## uhpT Hexose phosphate transport protein in Staphylococcus aureus

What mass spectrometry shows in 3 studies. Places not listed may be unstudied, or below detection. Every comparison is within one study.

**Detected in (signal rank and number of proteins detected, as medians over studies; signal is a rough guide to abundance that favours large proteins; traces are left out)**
- cultured cells — rank 940 of 1400 (1 study)

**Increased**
- 6 h vs 3 h of growth [cells of Staphylococcus aureus USA300 LAC grown in TSB]: 16-fold (n=4)
- 16 h vs 3 h of growth [cells of Staphylococcus aureus USA300 LAC grown in TSB]: 28-fold (n=4)

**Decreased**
- 500 µM 2,2-dipyridyl (6 h) vs untreated [Staphylococcus aureus USA300 LAC wild-type cells grown in TSB]: 2.4-fold (n=3)